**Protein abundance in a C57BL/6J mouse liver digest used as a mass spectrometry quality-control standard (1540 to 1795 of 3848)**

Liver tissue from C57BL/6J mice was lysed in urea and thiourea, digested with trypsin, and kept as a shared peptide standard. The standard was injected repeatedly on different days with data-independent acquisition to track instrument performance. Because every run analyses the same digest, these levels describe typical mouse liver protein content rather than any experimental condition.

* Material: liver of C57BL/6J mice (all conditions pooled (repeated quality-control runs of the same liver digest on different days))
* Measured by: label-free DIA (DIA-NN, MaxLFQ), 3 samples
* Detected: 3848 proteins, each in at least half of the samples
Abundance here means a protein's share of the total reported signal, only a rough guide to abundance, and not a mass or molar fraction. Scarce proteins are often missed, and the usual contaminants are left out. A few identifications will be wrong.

Adenine phosphoribosyltransferase (Aprt) [P08030]: 56 ppm; Pyrroline-5-carboxylate reductase 3 (Pycr3) [Q9DCC4]: 56 ppm; Nicotinamide N-methyltransferase (Nnmt) [O55239]: 56 ppm; sn-1-specific diacylglycerol lipase ABHD11 (Abhd11) [Q8K4F5]: 55 ppm; Septin-7 (Septin7) [O55131]: 55 ppm; E3 UFM1-protein ligase 1 (Ufl1) [Q8CCJ3]: 55 ppm; Histone H1.1 (H1-1) [P43275]: 55 ppm; Methylmalonyl-CoA epimerase, mitochondrial (Mcee) [Q9D1I5]: 55 ppm; Importin subunit alpha-4 (Kpna3) [O35344]: 55 ppm; Casein kinase II subunit alpha (Csnk2a1) [Q60737]: 55 ppm; Nucleolar protein 56 (Nop56) [Q9D6Z1]: 55 ppm; Mevalonate kinase (Mvk) [Q9R008]: 55 ppm; Regulator of nonsense transcripts 1 (Upf1) [Q9EPU0]: 55 ppm; Dynactin subunit 2 (Dctn2) [Q99KJ8]: 55 ppm; UDP-glucuronosyltransferase 3A1 (Ugt3a1) [Q3UP75]: 54 ppm; V-type proton ATPase subunit E 1 (Atp6v1e1) [P50518]: 54 ppm; NAD(P)H dehydrogenase [quinone] 1 (Nqo1) [Q64669]: 54 ppm; C2 domain-containing protein 2 (C2cd2) [E9Q3C1]: 54 ppm; NADH dehydrogenase [ubiquinone] 1 alpha subcomplex assembly factor 2 (Ndufaf2) [Q59J78]: 54 ppm; Endoplasmic reticulum membrane protein complex subunit 7 (Emc7) [Q9EP72]: 54 ppm; V-type proton ATPase subunit d 1 (Atp6v0d1) [P51863]: 54 ppm; Cytochrome P450 2B10 (Cyp2b10) [P12791]: 54 ppm; BolA-like protein 1 (Bola1) [Q9D8S9]: 54 ppm; Beta-hexosaminidase subunit beta (Hexb) [P20060]: 54 ppm; Complex I intermediate-associated protein 30, mitochondrial (Ndufaf1) [Q9CWX2]: 54 ppm; BUB3-interacting and GLEBS motif-containing protein ZNF207 (Znf207) [Q9JMD0]: 54 ppm; Serpin B6 (Serpinb6) [Q60854]: 54 ppm; Small ribosomal subunit protein mS23 (Mrps23) [Q8VE22]: 54 ppm.
Cell cycle control protein 50A (Tmem30a) [Q8VEK0]: 54 ppm; Atlastin-3 (Atl3) [Q91YH5]: 54 ppm; Lysosomal protective protein (Ctsa) [P16675]: 53 ppm; Arylamine N-acetyltransferase 2 (Nat2) [P50295]: 53 ppm; Reticulon-4 (Rtn4) [Q99P72]: 53 ppm; Alpha-2-macroglobulin receptor-associated protein (Lrpap1) [P55302]: 53 ppm; Costars family protein ABRACL (Abracl) [Q4KML4]: 53 ppm; ATP-dependent RNA helicase DHX15 (Dhx15) [O35286]: 53 ppm; DnaJ homolog subfamily A member 2 (Dnaja2) [Q9QYJ0]: 53 ppm; Stalled ribosome sensor GCN1 (Gcn1) [E9PVA8]: 53 ppm; Phosphatidylinositol transfer protein beta isoform (Pitpnb) [P53811]: 53 ppm; Cingulin (Cgn) [P59242]: 53 ppm; Probable aminopeptidase NPEPL1 (Npepl1) [Q6NSR8]: 53 ppm; Protein disulfide isomerase Creld2 (Creld2) [Q9CYA0]: 53 ppm; H/ACA ribonucleoprotein complex subunit DKC1 (Dkc1) [Q9ESX5]: 53 ppm; SUMO-conjugating enzyme UBC9 (Ube2i) [P63280]: 53 ppm; Cysteine and histidine-rich domain-containing protein 1 (Chordc1) [Q9D1P4]: 53 ppm; Serine/threonine-protein phosphatase PP1-alpha catalytic subunit (Ppp1ca) [P62137]: 53 ppm; Ubiquitin thioesterase OTUB1 (Otub1) [Q7TQI3]: 53 ppm; Ectonucleoside triphosphate diphosphohydrolase 5 (Entpd5) [Q9WUZ9]: 53 ppm; Lysophospholipase-like protein 1 (Lyplal1) [Q3UFF7]: 53 ppm; Phospholysine phosphohistidine inorganic pyrophosphate phosphatase (Lhpp) [Q9D7I5]: 52 ppm; Exocyst complex component 3 (Exoc3) [Q6KAR6]: 52 ppm; Serine/threonine-protein phosphatase 2A activator (Ptpa) [P58389]: 52 ppm; ADP/ATP translocase 1 (Slc25a4) [P48962]: 52 ppm; Sorting nexin-5 (Snx5) [Q9D8U8]: 52 ppm; BOS complex subunit NOMO1 (Nomo1) [Q6GQT9]: 52 ppm; Cell adhesion molecule CEACAM1 (Ceacam1) [P31809]: 52 ppm.
Sorbin and SH3 domain-containing protein 1 (Sorbs1) [Q62417]: 52 ppm; ER membrane protein complex subunit 2 (Emc2) [Q9CRD2]: 52 ppm; Translin (Tsn) [Q62348]: 52 ppm; SPRY domain-containing protein 4 (Spryd4) [Q91WK1]: 52 ppm; Epididymis-specific alpha-mannosidase (Man2b2) [O54782]: 52 ppm; Phosphomevalonate kinase (Pmvk) [Q9D1G2]: 52 ppm; Dehydrogenase/reductase SDR family member 7 (Dhrs7) [Q9CXR1]: 52 ppm; ER membrane protein complex subunit 4 (Emc4) [Q9CZX9]: 52 ppm; Inter-alpha-trypsin inhibitor heavy chain H2 (Itih2) [Q61703]: 52 ppm; Lupus La protein homolog (Ssb) [P32067]: 52 ppm; Cytochrome P450 7A1 (Cyp7a1) [Q64505]: 52 ppm; Leucine--tRNA ligase, cytoplasmic (Lars1) [Q8BMJ2]: 52 ppm; GTPase IMAP family member 4 (Gimap4) [Q99JY3]: 52 ppm; Transcription intermediary factor 1-beta (Trim28) [Q62318]: 52 ppm; Splicing factor 1 (Sf1) [Q64213]: 51 ppm; Outer mitochondrial transmembrane helix translocase (Atad1) [Q9D5T0]: 51 ppm; Growth factor receptor-bound protein 2 (Grb2) [Q60631]: 51 ppm; Murinoglobulin-2 (Mug2) [P28666]: 51 ppm; Ras-related protein R-Ras (Rras) [P10833]: 51 ppm; U6 snRNA-associated Sm-like protein LSm4 (Lsm4) [Q9QXA5]: 51 ppm; N-acetylglutamate synthase, mitochondrial (Nags) [Q8R4H7]: 51 ppm; Stromal cell-derived factor 2-like protein 1 (Sdf2l1) [Q9ESP1]: 51 ppm; CD166 antigen (Alcam) [Q61490]: 51 ppm; Desmin (Des) [P31001]: 51 ppm; Serine/threonine-protein kinase MRCK beta (Cdc42bpb) [Q7TT50]: 51 ppm; TraB domain-containing protein (Trabd) [Q99JY4]: 51 ppm; Copine-1 (Cpne1) [Q8C166]: 51 ppm; U6 snRNA-associated Sm-like protein LSm6 (Lsm6) [P62313]: 51 ppm.
Sigma non-opioid intracellular receptor 1 (Sigmar1) [O55242]: 51 ppm; Serine/arginine-rich splicing factor 6 (Srsf6) [Q3TWW8]: 51 ppm; Cochlin (Coch) [Q62507]: 51 ppm; Eukaryotic peptide chain release factor GTP-binding subunit ERF3A (Gspt1) [Q8R050]: 51 ppm; 6-phosphofructo-2-kinase/fructose-2,6-bisphosphatase 4 (Pfkfb4) [Q6DTY7]: 50 ppm; Serine dehydratase-like (Sdsl) [Q8R238]: 50 ppm; Armadillo repeat-containing protein 1 (Armc1) [Q9D7A8]: 50 ppm; Cysteine--tRNA ligase, cytoplasmic (Cars1) [Q9ER72]: 50 ppm; Coiled-coil domain-containing protein 25 (Ccdc25) [Q78PG9]: 50 ppm; Syntaxin-12 (Stx12) [Q9ER00]: 50 ppm; Dual specificity protein phosphatase 23 (Dusp23) [Q6NT99]: 50 ppm; Inositol 1,4,5-trisphosphate-gated calcium channel ITPR1 (Itpr1) [P11881]: 50 ppm; Mitochondrial fission 1 protein (Fis1) [Q9CQ92]: 50 ppm; Dolichol-phosphate mannosyltransferase subunit 1 (Dpm1) [O70152]: 50 ppm; Calpain-2 catalytic subunit (Capn2) [O08529]: 50 ppm; Platelet-activating factor acetylhydrolase 2, cytoplasmic (Pafah2) [Q8VDG7]: 50 ppm; Trafficking protein particle complex subunit 3 (Trappc3) [O55013]: 50 ppm; Crk-like protein (Crkl) [P47941]: 49 ppm; Acidic leucine-rich nuclear phosphoprotein 32 family member B (Anp32b) [Q9EST5]: 49 ppm; Glutathione S-transferase Mu 5 (Gstm5) [P48774]: 49 ppm; Ubiquitin-like modifier-activating enzyme ATG7 (Atg7) [Q9D906]: 49 ppm; Beta-hexosaminidase subunit alpha (Hexa) [P29416]: 49 ppm; Eukaryotic translation initiation factor 3 subunit I (Eif3i) [Q9QZD9]: 49 ppm; Fascin (Fscn1) [Q61553]: 49 ppm; Phosphoribosyl pyrophosphate synthase-associated protein 2 (Prpsap2) [Q8R574]: 49 ppm; DEP domain-containing mTOR-interacting protein (Deptor) [Q570Y9]: 49 ppm; Very long chain fatty acid elongase 2 (Elovl2) [Q9JLJ4]: 49 ppm; Lipase maturation factor 1 (Lmf1) [Q3U3R4]: 49 ppm.
Transmembrane emp24 domain-containing protein 5 (Tmed5) [Q9CXE7]: 49 ppm; Endoplasmic reticulum transmembrane helix translocase (Atp13a1) [Q9EPE9]: 49 ppm; Protein adenylyltransferase SelO, mitochondrial (Selenoo) [Q9DBC0]: 49 ppm; Lanosterol synthase (Lss) [Q8BLN5]: 49 ppm; ER membrane protein complex subunit 1 (Emc1) [Q8C7X2]: 49 ppm; AP-1 complex subunit mu-1 (Ap1m1) [P35585]: 49 ppm; 3-oxoacyl-[acyl-carrier-protein] synthase, mitochondrial (Oxsm) [Q9D404]: 49 ppm; Protein RER1 (Rer1) [Q9CQU3]: 49 ppm; Lysosomal alpha-glucosidase (Gaa) [P70699]: 49 ppm; Metaxin-2 (Mtx2) [O88441]: 48 ppm; Ras-related protein Rap-1A (Rap1a) [P62835]: 48 ppm; Protein kinase C and casein kinase II substrate protein 3 (Pacsin3) [Q99JB8]: 48 ppm; CDGSH iron-sulfur domain-containing protein 2 (Cisd2) [Q9CQB5]: 48 ppm; Transcription factor BTF3 (Btf3) [Q64152]: 48 ppm; Mitochondrial adenyl nucleotide antiporter SLC25A23 (Slc25a23) [Q6GQS1]: 48 ppm; RNA-binding protein 39 (Rbm39) [Q8VH51]: 48 ppm; ATP-binding cassette sub-family F member 1 (Abcf1) [Q6P542]: 48 ppm; Platelet-activating factor acetylhydrolase IB subunit beta (Pafah1b1) [P63005]: 48 ppm; Vesicle-fusing ATPase (Nsf) [P46460]: 48 ppm; Protein phosphatase 1B (Ppm1b) [P36993]: 48 ppm; Tapasin (Tapbp) [Q9R233]: 48 ppm; Lysosomal alpha-mannosidase (Man2b1) [O09159]: 48 ppm; Brefeldin A-inhibited guanine nucleotide-exchange protein 1 (Arfgef1) [G3X9K3]: 48 ppm; Splicing factor U2AF 35 kDa subunit (U2af1) [Q9D883]: 48 ppm; Histone deacetylase 1 (Hdac1) [O09106]: 47 ppm; Probable proline--tRNA ligase, mitochondrial (Pars2) [Q8CFI5]: 47 ppm; Serrate RNA effector molecule homolog (Srrt) [Q99MR6]: 47 ppm; COP9 signalosome complex subunit 1 (Gps1) [Q99LD4]: 47 ppm.
Plasminogen (Plg) [P20918]: 47 ppm; [Pyruvate dehydrogenase (acetyl-transferring)] kinase isozyme 2, mitochondrial (Pdk2) [Q9JK42]: 47 ppm; Ergosterol biosynthetic protein 28 homolog (Erg28) [Q9ERY9]: 47 ppm; C-type lectin domain family 4 member F (Clec4f) [P70194]: 47 ppm; Methionine aminopeptidase 1 (Metap1) [Q8BP48]: 47 ppm; Solute carrier organic anion transporter family member 1A4 (Slco1a4) [Q9EP96]: 47 ppm; Protein MEMO1 (Memo1) [Q91VH6]: 47 ppm; Signal recognition particle receptor subunit beta (Srprb) [P47758]: 47 ppm; Adenylosuccinate synthetase isozyme 1 (Adss1) [P28650]: 47 ppm; Phosphatidylinositol-binding clathrin assembly protein (Picalm) [Q7M6Y3]: 47 ppm; Eukaryotic translation initiation factor 4 gamma 2 (Eif4g2) [Q62448]: 47 ppm; Choline-phosphate cytidylyltransferase A (Pcyt1a) [P49586]: 47 ppm; Bcl-2-like protein 13 (Bcl2l13) [P59017]: 47 ppm; Torsin-1A-interacting protein 2 (Tor1aip2) [Q8BYU6]: 47 ppm; DDRGK domain-containing protein 1 (Ddrgk1) [Q80WW9]: 47 ppm; 6-phosphofructo-2-kinase/fructose-2,6-bisphosphatase 1 (Pfkfb1) [P70266]: 46 ppm; Mitochondrial coenzyme A transporter SLC25A42 (Slc25a42) [Q8R0Y8]: 46 ppm; Ras-related protein Rap-2a (Rap2a) [Q80ZJ1]: 46 ppm; Chromobox protein homolog 1 (Cbx1) [P83917]: 46 ppm; Multifunctional methyltransferase subunit TRM112-like protein (Trmt112) [Q9DCG9]: 46 ppm; Mitotic checkpoint protein BUB3 (Bub3) [Q9WVA3]: 46 ppm; N-myc-interactor (Nmi) [O35309]: 46 ppm; Immediate early response 3-interacting protein 1 (Ier3ip1) [Q9CR20]: 46 ppm; Matrin-3 (Matr3) [Q8K310]: 46 ppm; H/ACA ribonucleoprotein complex subunit 2 (Nhp2) [Q9CRB2]: 46 ppm; Ubiquitin recognition factor in ER-associated degradation protein 1 (Ufd1) [P70362]: 46 ppm; Annexin A3 (Anxa3) [O35639]: 46 ppm; COP9 signalosome complex subunit 2 (Cops2) [P61202]: 46 ppm.
Protein CDV3 (Cdv3) [Q4VAA2]: 46 ppm; Aminopeptidase B (Rnpep) [Q8VCT3]: 46 ppm; Ras GTPase-activating protein-binding protein 2 (G3bp2) [P97379]: 46 ppm; Serine-threonine kinase receptor-associated protein (Strap) [Q9Z1Z2]: 46 ppm; Tubulin-folding cofactor B (Tbcb) [Q9D1E6]: 46 ppm; Prefoldin subunit 2 (Pfdn2) [O70591]: 46 ppm; Osteoclast-stimulating factor 1 (Ostf1) [Q62422]: 46 ppm; Collagen alpha-1(XIV) chain (Col14a1) [Q80X19]: 46 ppm; DnaJ homolog subfamily C member 7 (Dnajc7) [Q9QYI3]: 46 ppm; Guanine nucleotide-binding protein subunit alpha-11 (Gna11) [P21278]: 45 ppm; Casein kinase II subunit beta (Csnk2b) [P67871]: 45 ppm; Gamma-glutamylaminecyclotransferase (Ggact) [Q923B0]: 45 ppm; Guanine nucleotide-binding protein G(i) subunit alpha-3 (Gnai3) [Q9DC51]: 45 ppm; Phosphatidylcholine translocator ABCB4 (Abcb4) [P21440]: 45 ppm; Myb-binding protein 1A (Mybbp1a) [Q7TPV4]: 45 ppm; Phosphopentomutase (Pgm2) [Q7TSV4]: 45 ppm; Signal peptidase complex subunit 1 (Spcs1) [Q9D958]: 45 ppm; Phospholipase B-like 1 (Plbd1) [Q8VCI0]: 45 ppm; Beta-centractin (Actr1b) [Q8R5C5]: 45 ppm; Geranylgeranyl transferase type-2 subunit alpha (Rabggta) [Q9JHK4]: 45 ppm; AP-1 complex subunit sigma-1A (Ap1s1) [P61967]: 45 ppm; S-adenosylhomocysteine hydrolase-like protein 1 (Ahcyl1) [Q80SW1]: 45 ppm; 26S proteasome non-ATPase regulatory subunit 4 (Psmd4) [O35226]: 45 ppm; Vacuolar protein sorting-associated protein 33A (Vps33a) [Q9D2N9]: 45 ppm; Secernin-3 (Scrn3) [Q3TMH2]: 45 ppm; S-adenosylmethionine synthase isoform type-2 (Mat2a) [Q3THS6]: 45 ppm; Mitofusin-2 (Mfn2) [Q80U63]: 45 ppm; RuvB-like 1 (Ruvbl1) [P60122]: 44 ppm.
Heterogeneous nuclear ribonucleoprotein H2 (Hnrnph2) [P70333]: 44 ppm; OCIA domain-containing protein 1 (Ociad1) [Q9CRD0]: 44 ppm; StAR-related lipid transfer protein 5 (Stard5) [Q9EPQ7]: 44 ppm; Programmed cell death protein 5 (Pdcd5) [P56812]: 44 ppm; Biglycan (Bgn) [P28653]: 44 ppm; Carboxylesterase 1E (Ces1e) [Q64176]: 44 ppm; Bifunctional polynucleotide phosphatase/kinase (Pnkp) [Q9JLV6]: 44 ppm; Protein PRRC1 (Prrc1) [Q3UPH1]: 44 ppm; Guanine nucleotide exchange factor MSS4 (Rabif) [Q91X96]: 44 ppm; All-trans-retinol dehydrogenase [NAD(+)] ADH4 (Adh4) [Q9QYY9]: 44 ppm; Protein FAM107B (Fam107b) [Q3TGF2]: 44 ppm, seen in 2 of 3; Ceruloplasmin (Cp) [Q61147]: 44 ppm; Pre-mRNA-processing-splicing factor 8 (Prpf8) [Q99PV0]: 44 ppm; Tubulin-specific chaperone A (Tbca) [P48428]: 43 ppm; Presequence protease, mitochondrial (Pitrm1) [Q8K411]: 43 ppm; Dolichyl-diphosphooligosaccharide--protein glycosyltransferase subunit MAGT1 (Magt1) [Q9CQY5]: 43 ppm; Calcyclin-binding protein (Cacybp) [Q9CXW3]: 43 ppm; Luc7-like protein 3 (Luc7l3) [Q5SUF2]: 43 ppm; Monocarboxylate transporter 1 (Slc16a1) [P53986]: 43 ppm; Splicing factor 3A subunit 3 (Sf3a3) [Q9D554]: 43 ppm; Ubiquitin-like protein NEDD8 (Nedd8) [P29595]: 43 ppm; Ras-related protein Rab-21 (Rab21) [P35282]: 43 ppm; U2 small nuclear ribonucleoprotein A' (Snrpa1) [P57784]: 43 ppm; Perilipin-2 (Plin2) [P43883]: 43 ppm; Ribose-phosphate pyrophosphokinase 2 (Prps2) [Q9CS42]: 43 ppm; Protein ITPRID2 (Itprid2) [Q922B9]: 43 ppm; Splicing factor 3A subunit 1 (Sf3a1) [Q8K4Z5]: 43 ppm; Stomatin-like protein 2, mitochondrial (Stoml2) [Q99JB2]: 43 ppm.
CDP-diacylglycerol--inositol 3-phosphatidyltransferase (Cdipt) [Q8VDP6]: 43 ppm; BAG family molecular chaperone regulator 3 (Bag3) [Q9JLV1]: 43 ppm; Mitogen-activated protein kinase 1 (Mapk1) [P63085]: 43 ppm; Erlin-2 (Erlin2) [Q8BFZ9]: 43 ppm; Heat shock protein 105 kDa (Hsph1) [Q61699]: 43 ppm; Unconventional myosin-IXb (Myo9b) [Q9QY06]: 42 ppm, seen in 2 of 3; Protein lin-7 homolog A (Lin7a) [Q8JZS0]: 42 ppm; Cytochrome c oxidase assembly factor 7 (Coa7) [Q921H9]: 42 ppm; Junction plakoglobin (Jup) [Q02257]: 42 ppm; Molybdopterin synthase sulfur carrier subunit (Mocs2) [Q9Z224]: 42 ppm; Ubiquitin carboxyl-terminal hydrolase isozyme L5 (Uchl5) [Q9WUP7]: 42 ppm; Amine oxidase [flavin-containing] A (Maoa) [Q64133]: 42 ppm; Bis(5'-nucleosyl)-tetraphosphatase [asymmetrical] (Nudt2) [P56380]: 42 ppm; Methylthioribulose-1-phosphate dehydratase (Apip) [Q9WVQ5]: 42 ppm; Acyl-coenzyme A amino acid N-acyltransferase 2 (Acnat2) [Q8BGG9]: 42 ppm; Tetraspanin-9 (Tspan9) [Q8BJU2]: 42 ppm; Serine/arginine-rich splicing factor 10 (Srsf10) [Q9R0U0]: 42 ppm; Dephospho-CoA kinase domain-containing protein (Dcakd) [Q8BHC4]: 42 ppm; N-acylneuraminate cytidylyltransferase (Cmas) [Q99KK2]: 42 ppm; Glycylpeptide N-tetradecanoyltransferase 1 (Nmt1) [O70310]: 42 ppm; Small nuclear ribonucleoprotein F (Snrpf) [P62307]: 42 ppm; TRAF-type zinc finger domain-containing protein 1 (Trafd1) [Q3UDK1]: 42 ppm, seen in 2 of 3; Thioredoxin, mitochondrial (Txn2) [P97493]: 42 ppm; Flotillin-2 (Flot2) [Q60634]: 42 ppm; Small ribosomal subunit protein bS1m (Mrps28) [Q9CY16]: 42 ppm; Hsp90 co-chaperone Cdc37 (Cdc37) [Q61081]: 42 ppm; Melanoma inhibitory activity protein 2 (Mia2) [Q91ZV0]: 42 ppm; ATP-binding cassette sub-family A member 6 (Abca6) [Q8K441]: 42 ppm.
Disks large homolog 1 (Dlg1) [Q811D0]: 42 ppm; Cyclic GMP-AMP phosphodiesterase SMPDL3A (Smpdl3a) [P70158]: 41 ppm; Epsin-1 (Epn1) [Q80VP1]: 41 ppm; Thioredoxin-related transmembrane protein 1 (Tmx1) [Q8VBT0]: 41 ppm.